# MYOF (Myoferlin), Chlorocebus sabaeus

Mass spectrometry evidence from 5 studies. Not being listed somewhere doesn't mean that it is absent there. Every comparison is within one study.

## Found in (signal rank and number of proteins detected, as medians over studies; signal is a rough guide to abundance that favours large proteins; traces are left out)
  Vero E6 cells [no. 160 of 5100 (2 studies, 150 to 170)]
  COS-7 cells [no. 520 of 7900 (1 study)]
  Vero E6 cells (Chlorocebus sabaeus with Severe acute respiratory syndrome coronavirus 2) [no. 570 of 4300 (4 studies, 130 to 740)]